**Arabidopsis thaliana RPA3A (Replication protein A 14 kDa subunit A) [Q9LXK1]**

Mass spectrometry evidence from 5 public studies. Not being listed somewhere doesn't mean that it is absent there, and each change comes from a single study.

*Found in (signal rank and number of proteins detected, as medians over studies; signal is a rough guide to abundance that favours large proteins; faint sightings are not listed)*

• whole plant | rank 2500 of 10000 (1 study)
• cultured cells | rank 2500 of 4700 (2 studies, 1300 to 3600)

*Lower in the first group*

• 150 mM NaCl for 2 days vs untreated, in Col-0 — seedlings of Arabidopsis thaliana Col-0 — 1.9x (n=3)
• lon1-1 mutant vs wild type Col-0 — 8-day-old dark-grown seedlings of Arabidopsis thaliana — 1.8x (n=3)